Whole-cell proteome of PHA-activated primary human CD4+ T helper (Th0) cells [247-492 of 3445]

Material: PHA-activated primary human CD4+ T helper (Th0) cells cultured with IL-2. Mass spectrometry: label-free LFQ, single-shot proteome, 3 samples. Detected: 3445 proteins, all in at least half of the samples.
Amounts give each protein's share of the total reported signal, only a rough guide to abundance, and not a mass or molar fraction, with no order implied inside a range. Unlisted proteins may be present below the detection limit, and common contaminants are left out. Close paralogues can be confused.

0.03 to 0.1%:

| gene | name |
| --- | --- |
| AARS1 | Alanine--tRNA ligase, cytoplasmic |
| ACAA2 | 3-ketoacyl-CoA thiolase, mitochondrial |
| ACADVL | Very long-chain specific acyl-CoA dehydrogenase, mitochondrial |
| ACAT1 | Acetyl-CoA acetyltransferase, mitochondrial |
| ACO2 | Aconitate hydratase, mitochondrial |
| AHCY | Adenosylhomocysteinase |
| AK2 | Adenylate kinase 2, mitochondrial |
| ALDOC | Fructose-bisphosphate aldolase C |
| ANP32A | Acidic leucine-rich nuclear phosphoprotein 32 family member A |
| ANP32E | Acidic leucine-rich nuclear phosphoprotein 32 family member E |
| ANXA1 | Annexin A1 |
| ANXA11 | Annexin A11 |
| ANXA7 | Annexin A7 |
| APEX1 | DNA repair nuclease/redox regulator APEX1 |
| APRT | Adenine phosphoribosyltransferase |
| ARHGEF1 | Rho guanine nucleotide exchange factor 1 |
| ARPC3 | Actin-related protein 2/3 complex subunit 3 |
| ARPC5 | Actin-related protein 2/3 complex subunit 5 |
| ATP5PO | ATP synthase peripheral stalk subunit OSCP, mitochondrial |
| C3 | Complement C3 |
| CAPNS1 | Calpain small subunit 1 |
| CBX3 | Chromobox protein homolog 3 |
| CCAR2 | Cell cycle and apoptosis regulator protein 2 |
| CD38 | ADP-ribosyl cyclase/cyclic ADP-ribose hydrolase 1 |
| CD44 | CD44 antigen |
| CHD4 | Chromodomain-helicase-DNA-binding protein 4 |
| CNDP2 | Cytosolic non-specific dipeptidase |
| CNN2 | Calponin-2 |
| COPA | Coatomer subunit alpha |
| COPG1 | Coatomer subunit gamma-1 |
| CORO7 | Coronin-7 |
| CRIP1 | Cysteine-rich protein 1 |
| CS | Citrate synthase, mitochondrial |
| CSK | Tyrosine-protein kinase CSK |
| CSTB | Cystatin-B |
| DARS1 | Aspartate--tRNA ligase, cytoplasmic |
| DBNL | Drebrin-like protein |
| DDB1 | DNA damage-binding protein 1 |
| DDX1 | ATP-dependent RNA helicase DDX1 |
| DDX17 | Probable ATP-dependent RNA helicase DDX17 |
| DDX21 | Nucleolar RNA helicase 2 |
| DEK | Protein DEK |
| DHX15 | ATP-dependent RNA helicase DHX15 |
| DIAPH1 | Protein diaphanous homolog 1 |
| DOCK2 | Dedicator of cytokinesis protein 2 |
| EEF1B2 | Elongation factor 1-beta |
| EFHD2 | EF-hand domain-containing protein D2 |
| EFTUD2 | 116 kDa U5 small nuclear ribonucleoprotein component |
| EHD1 | EH domain-containing protein 1 |
| EIF2S1 | Eukaryotic translation initiation factor 2 subunit 1 |
| EIF2S3/EIF2S3B | Eukaryotic translation initiation factor 2 subunit 3 |
| EIF3B | Eukaryotic translation initiation factor 3 subunit B |
| EIF3C/EIF3CL | Eukaryotic translation initiation factor 3 subunit C |
| EIF3E | Eukaryotic translation initiation factor 3 subunit E |
| EIF3F | Eukaryotic translation initiation factor 3 subunit F |
| EIF3I | Eukaryotic translation initiation factor 3 subunit I |
| EIF3L | Eukaryotic translation initiation factor 3 subunit L |
| EIF4A3 | Eukaryotic initiation factor 4A-III |
| EIF4G1 | Eukaryotic translation initiation factor 4 gamma 1 |
| EIF4H | Eukaryotic translation initiation factor 4H |
| ELAVL1 | ELAV-like protein 1 |
| ERO1A | ERO1-like protein alpha |
| ETFA | Electron transfer flavoprotein subunit alpha, mitochondrial |
| FBL | rRNA 2'-O-methyltransferase fibrillarin |
| FEN1 | Flap endonuclease 1 |
| FERMT3 | Fermitin family homolog 3 |
| FMNL1 | Formin-like protein 1 |
| FUBP1 | Far upstream element-binding protein 1 |
| G3BP1 | Ras GTPase-activating protein-binding protein 1 |
| G6PD | Glucose-6-phosphate 1-dehydrogenase |
| GARS1 | Glycine--tRNA ligase |
| GART | Trifunctional purine biosynthetic protein adenosine-3 |
| GBP1 | Guanylate-binding protein 1 |
| GBP5 | Guanylate-binding protein 5 |
| GCN1 | Stalled ribosome sensor GCN1 |
| GIMAP4 | GTPase IMAP family member 4 |
| GLO1 | Lactoylglutathione lyase |
| GLUD1/GLUD2 | Glutamate dehydrogenase 1, mitochondrial |
| GMFG | Glia maturation factor gamma |
| GNAI2 | Guanine nucleotide-binding protein G(i) subunit alpha-2 |
| GNB1 | Guanine nucleotide-binding protein G(I)/G(S)/G(T) subunit beta-1 |
| GOT2 | Aspartate aminotransferase, mitochondrial |
| GSTK1 | Glutathione S-transferase kappa 1 |
| GSTO1 | Glutathione S-transferase omega-1 |
| GSTP1 | Glutathione S-transferase P |
| GZMB | Granzyme B |
| H1-4 | Histone H1.4 |
| H2AZ1/H2AZ2 | Histone H2A.Z |
| HADHA | Trifunctional enzyme subunit alpha, mitochondrial |
| HARS1 | Histidine--tRNA ligase, cytoplasmic |
| HLA-C | HLA class I histocompatibility antigen, C alpha chain |
| HNRNPAB | Heterogeneous nuclear ribonucleoprotein A/B |
| HNRNPR | Heterogeneous nuclear ribonucleoprotein R |
| HNRNPUL2 | Heterogeneous nuclear ribonucleoprotein U-like protein 2 |
| HP1BP3 | Heterochromatin protein 1-binding protein 3 |
| HSD17B10 | 3-hydroxyacyl-CoA dehydrogenase type-2 |
| HSPA4 | Heat shock 70 kDa protein 4 |
| HUWE1 | E3 ubiquitin-protein ligase HUWE1 |
| HYOU1 | Hypoxia up-regulated protein 1 |
| IFI16 | Gamma-interferon-inducible protein 16 |
| ILF2 | Interleukin enhancer-binding factor 2 |
| IMMT | MICOS complex subunit MIC60 |
| IMPDH2 | Inosine-5'-monophosphate dehydrogenase 2 |
| IPO5 | Importin-5 |
| ITGB2 | Integrin beta-2 |
| KARS1 | Lysine--tRNA ligase |
| LAP3 | Cytosol aminopeptidase |
| LBR | Delta(14)-sterol reductase LBR |
| LMNB2 | Lamin-B2 |
| LRRFIP1 | Leucine-rich repeat flightless-interacting protein 1 |
| LTA4H | Leukotriene A-4 hydrolase |
| MACF1 | Microtubule actin crosslinking factor 1 |
| MAPRE1 | Microtubule-associated protein RP/EB family member 1 |
| MCM2 | DNA replication licensing factor MCM2 |
| MCM5 | DNA replication licensing factor MCM5 |
| MDH1 | Malate dehydrogenase, cytoplasmic |
| MTA2 | Metastasis-associated protein MTA2 |
| NAMPT | Nicotinamide phosphoribosyltransferase |
| NAP1L1 | Nucleosome assembly protein 1-like 1 |
| NAP1L4 | Nucleosome assembly protein 1-like 4 |
| NASP | Nuclear autoantigenic sperm protein |
| NHERF1 | Na(+)/H(+) exchange regulatory cofactor NHE-RF1 |
| NOP56 | Nucleolar protein 56 |
| NOP58 | Nucleolar protein 58 |
| NPEPPS | Puromycin-sensitive aminopeptidase |
| NUDC | Nuclear migration protein nudC |
| OSTF1 | Osteoclast-stimulating factor 1 |
| PAICS | Bifunctional phosphoribosylaminoimidazole carboxylase/phosphoribosylaminoimidazole succinocarboxamide synthetase |
| PAK2 | Serine/threonine-protein kinase PAK 2 |
| PCBP2 | Poly(rC)-binding protein 2 |
| PDCD6IP | Programmed cell death 6-interacting protein |
| PDIA4 | Protein disulfide-isomerase A4 |
| PDIA6 | Protein disulfide-isomerase A6 |
| PEBP1 | Phosphatidylethanolamine-binding protein 1 |
| PFKL | ATP-dependent 6-phosphofructokinase, liver type |
| PFKP | ATP-dependent 6-phosphofructokinase, platelet type |
| PGD | 6-phosphogluconate dehydrogenase, decarboxylating |
| PHB2 | Prohibitin-2 |
| PNP | Purine nucleoside phosphorylase |
| PPA1 | Inorganic pyrophosphatase |
| PRDX3 | Thioredoxin-dependent peroxide reductase, mitochondrial |
| PRDX6 | Peroxiredoxin-6 |
| PRKCSH | Glucosidase 2 subunit beta |
| PSMA1 | Proteasome subunit alpha type-1 |
| PSMA3 | Proteasome subunit alpha type-3 |
| PSMA5 | Proteasome subunit alpha type-5 |
| PSMA6 | Proteasome subunit alpha type-6 |
| PSMA7/PSMA8 | Proteasome subunit alpha type-7 |
| PSMB1 | Proteasome subunit beta type-1 |
| PSMB8 | Proteasome subunit beta type-8 |
| PSMC1 | 26S proteasome regulatory subunit 4 |
| PSMC2 | 26S proteasome regulatory subunit 7 |
| PSMC4 | 26S proteasome regulatory subunit 6B |
| PSMC5 | 26S proteasome regulatory subunit 8 |
| PSMC6 | 26S proteasome regulatory subunit 10B |
| PSMD1 | 26S proteasome non-ATPase regulatory subunit 1 |
| PSMD11 | 26S proteasome non-ATPase regulatory subunit 11 |
| QARS1 | Glutamine--tRNA ligase |
| RAB11B/RAB11A | Ras-related protein Rab-11B |
| RAB1B/RAB1C | Ras-related protein Rab-1B |
| RANBP1 | Ran-specific GTPase-activating protein |
| RANGAP1 | Ran GTPase-activating protein 1 |
| RAP1B/RAP1BL | Ras-related protein Rap-1b |
| RASAL3 | RAS protein activator like-3 |
| RBMX | RNA-binding motif protein, X chromosome |
| RHOA/RHOC | Transforming protein RhoA |
| RHOG | Rho-related GTP-binding protein RhoG |
| RNH1 | Ribonuclease inhibitor |
| RPL11 | Large ribosomal subunit protein uL5 |
| RPL12 | Large ribosomal subunit protein uL11 |
| RPL13A/RPL13AP3 | Large ribosomal subunit protein uL13 |
| RPL14 | Large ribosomal subunit protein eL14 |
| RPL18A | Large ribosomal subunit protein eL20 |
| RPL21 | Large ribosomal subunit protein eL21 |
| RPL22 | Large ribosomal subunit protein eL22 |
| RPL26 | Large ribosomal subunit protein uL24 |
| RPL27 | Large ribosomal subunit protein eL27 |
| RPL28 | Large ribosomal subunit protein eL28 |
| RPL29 | Large ribosomal subunit protein eL29 |
| RPL31 | Large ribosomal subunit protein eL31 |
| RPL32 | Large ribosomal subunit protein eL32 |
| RPL34 | Large ribosomal subunit protein eL34 |
| RPL35 | Large ribosomal subunit protein uL29 |
| RPL36 | Large ribosomal subunit protein eL36 |
| RPL9 | Large ribosomal subunit protein uL6 |
| RPLP1 | Large ribosomal subunit protein P1 |
| RPN1 | Dolichyl-diphosphooligosaccharide--protein glycosyltransferase subunit 1 |
| RPS10 | Small ribosomal subunit protein eS10 |
| RPS14 | Small ribosomal subunit protein uS11 |
| RPS15A | Small ribosomal subunit protein uS8 |
| RPS16 | Small ribosomal subunit protein uS9 |
| RPS17 | Small ribosomal subunit protein eS17 |
| RPS20 | Small ribosomal subunit protein uS10 |
| RPS21 | Small ribosomal subunit protein eS21 |
| RPS26/RPS26P11 | Small ribosomal subunit protein eS26 |
| RPS27 | Small ribosomal subunit protein eS27 |
| RPS7 | Small ribosomal subunit protein eS7 |
| S100A11 | Protein S100-A11 |
| S100A6 | Protein S100-A6 |
| SARNP | SAP domain-containing ribonucleoprotein |
| SDHA | Succinate dehydrogenase [ubiquinone] flavoprotein subunit, mitochondrial |
| SEPTIN1 | Septin-1 |
| SEPTIN6 | Septin-6 |
| SEPTIN7 | Septin-7 |
| SERPINB1 | Leukocyte elastase inhibitor |
| SET/SETSIP | Protein SET |
| SF3A1 | Splicing factor 3A subunit 1 |
| SF3B1 | Splicing factor 3B subunit 1 |
| SF3B2 | Splicing factor 3B subunit 2 |
| SF3B3 | Splicing factor 3B subunit 3 |
| SFXN1 | Sideroflexin-1 |
| SH3BGRL3 | SH3 domain-binding glutamic acid-rich-like protein 3 |
| SLC25A3 | Solute carrier family 25 member 3 |
| SLC25A5 | ADP/ATP translocase 2 |
| SMC1A | Structural maintenance of chromosomes protein 1A |
| SMC2 | Structural maintenance of chromosomes protein 2 |
| SMC4 | Structural maintenance of chromosomes protein 4 |
| SND1 | Staphylococcal nuclease domain-containing protein 1 |
| SNRNP200 | U5 small nuclear ribonucleoprotein 200 kDa helicase |
| SNRPD2 | Small nuclear ribonucleoprotein Sm D2 |
| SRI | Sorcin |
| SRSF1 | Serine/arginine-rich splicing factor 1 |
| SRSF2 | Serine/arginine-rich splicing factor 2 |
| SRSF3 | Serine/arginine-rich splicing factor 3 |
| SRSF6 | Serine/arginine-rich splicing factor 6 |
| ST13/ST13P4/ST13P5 | Hsc70-interacting protein |
| STMN1 | Stathmin |
| SUB1 | Activated RNA polymerase II transcriptional coactivator p15 |
| SUMO2 | Small ubiquitin-related modifier 2 |
| SUPT16H | FACT complex subunit SPT16 |
| TARS1 | Threonine--tRNA ligase 1, cytoplasmic |
| TMPO | Lamina-associated polypeptide 2, isoform alpha |
| TOP2A | DNA topoisomerase 2-alpha |
| TPR | Nucleoprotein TPR |
| TRIM28 | Transcription intermediary factor 1-beta |
| UBE2N/UBE2NL | Ubiquitin-conjugating enzyme E2 N |
| UGP2 | UTP--glucose-1-phosphate uridylyltransferase |
| UQCRC1 | Cytochrome b-c1 complex subunit 1, mitochondrial |
| VARS1 | Valine--tRNA ligase |
| VASP | Vasodilator-stimulated phosphoprotein |
| VDAC2 | Non-selective voltage-gated ion channel VDAC2 |
| XPO1 | Exportin-1 |
| YARS1 | Tyrosine--tRNA ligase, cytoplasmic |
| YWHAG | 14-3-3 protein gamma |
| YWHAH | 14-3-3 protein eta |
| ZAP70 | Tyrosine-protein kinase ZAP-70 |